RFC1, Replication factor C subunit 1 in Saccharomyces cerevisiae

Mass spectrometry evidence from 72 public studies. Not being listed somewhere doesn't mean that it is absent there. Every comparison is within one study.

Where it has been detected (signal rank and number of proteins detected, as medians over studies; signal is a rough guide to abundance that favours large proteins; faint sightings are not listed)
* cultured cells | rank 1400 of 3400 (62 studies, middle half 1100 to 1600)

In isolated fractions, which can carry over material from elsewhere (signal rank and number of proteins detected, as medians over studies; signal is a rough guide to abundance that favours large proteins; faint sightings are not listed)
* cultured cells, insoluble fraction | rank 250 of 3300 (1 study)
* cultured cells, chromatin | rank 380 of 4300 (2 studies, 320 to 450)
* cultured cells, nucleus | rank 530 of 3400 (1 study)
* cultured cells, 78,000 g pellet | rank 480 of 2800 (1 study)
* cultured cells, carbonate-washed membranes | rank 530 of 2900 (1 study)
* cultured cells, crude membranes | rank 670 of 3500 (1 study)
* cultured cells, ribosomes | rank 570 of 1900 (1 study)
* cultured cells, 24,000 g pellet | rank 940 of 3400 (1 study)

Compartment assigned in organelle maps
* nucleus | yeast cells

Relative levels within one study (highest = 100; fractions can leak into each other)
* fractions of cultured cells: carbonate-washed membranes 100, crude membranes 79, ER membranes, Rtn1 immunoisolation 66, whole 48
* fractions of cultured cells: 78,000 g pellet 100, 24,000 g pellet 49, 1,000 g pellet 38, 12,000 g pellet 32, down to cytosol 19

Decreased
* chromatin fraction of alpha-factor G1-arrested Saccharomyces cerevisiae cells | Zeocin vs untreated, in wild-type cells | 1.4-fold (n=3)
* clarified lysate of Saccharomyces cerevisiae BY4742 cells from log-phase culture | desiccated and rehydrated soluble fraction vs total lysate | 1.5-fold (n=3)

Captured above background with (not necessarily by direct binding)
* affinity purifications of Sgo1-6His-3Flag from Saccharomyces cerevisiae cells arrested in benomyl vs affinity purifications from Saccharomyces cerevisiae cells arrested in benomyl | Sgo1-6His-3Flag pull-down vs untagged control | quantified only in wild-type Sgo1 (n=3)
* anti-GFP pull-downs from Saccharomyces cerevisiae cells | GFP-Psf2 pull-down vs untagged control, S phase | 2.5-fold (n=3)
* anti-GFP pull-downs from Saccharomyces cerevisiae cells | GFP-Psf2 pull-down vs untagged control, hydroxyurea-arrested S phase | 2.1-fold (n=3)
* cobalt-affinity pull-downs from UV-irradiated Saccharomyces cerevisiae W303 cells | His-Hsc82 pull-down vs untagged strain pull-down | 21-fold (n=3)
* cobalt-affinity pull-downs from UV-irradiated Saccharomyces cerevisiae W303 cells | His-Hsp90-Bpa pull-down vs untagged strain pull-down | 12-fold (n=3)
* TAP pull-downs from Saccharomyces cerevisiae BY4741 cells grown in YPD | Prp43-TAP pull-down vs untagged control pull-down | 5.3-fold (n=4)
* anti-FLAG pull-downs of Sgo1-6His-3FLAG from benomyl-arrested Saccharomyces cerevisiae cells vs anti-FLAG pull-downs of untagged Sgo1 from benomyl-arrested Saccharomyces cerevisiae cells | Sgo1-FLAG pull-down vs untagged control | 2.1-fold (n=5)

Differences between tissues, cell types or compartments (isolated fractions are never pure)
* high-speed sedimentation fractions of cross-linked lysate of Saccharomyces cerevisiae cells expressing Myc-tagged Tpk3 | pellet vs supernatant fraction, unstressed | 4.5-fold higher (n=3)
* Saccharomyces cerevisiae cells expressing Elo3 bait grown in SCD complete medium | Elo3-isolated ER membranes vs whole cell lysate | 1.5-fold higher (n=3)
* Saccharomyces cerevisiae cells expressing Rtn1 bait grown in SCD complete medium | Rtn1-isolated ER membranes vs whole cell lysate | 1.4-fold higher (n=3)

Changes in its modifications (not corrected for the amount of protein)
* S40 phosphorylation (P38630): Saccharomyces cerevisiae BY4741 cells | starvation vs exponential growth | 1.7-fold lower (n=2)
* T38 phosphorylation (P38630): Saccharomyces cerevisiae cells grown in SD medium | heat shock vs exponential growth, both untreated | 2.1-fold higher (n=3)
* T38 phosphorylation (P38630): Saccharomyces cerevisiae BY4741 cells | starvation vs exponential growth | 1.6-fold lower (n=2)
* T63 phosphorylation (P38630): Saccharomyces cerevisiae BY4741 cells | starvation vs exponential growth | 3.8-fold lower (n=2)